Drosophila melanogaster Polr2J (DNA-directed RNA polymerase II subunit RPB11)

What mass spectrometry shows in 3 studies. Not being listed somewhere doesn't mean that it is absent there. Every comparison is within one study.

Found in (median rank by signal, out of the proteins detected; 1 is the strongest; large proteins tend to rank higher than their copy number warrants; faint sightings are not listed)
preblastoderm embryo extract; #1300 of 2500 (1 study)

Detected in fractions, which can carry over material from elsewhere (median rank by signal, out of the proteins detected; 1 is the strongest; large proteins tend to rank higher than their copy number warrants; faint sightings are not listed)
embryo, nuclear matrix; #300 of 1300 (1 study)
embryo, nucleus; #530 of 3600 (1 study)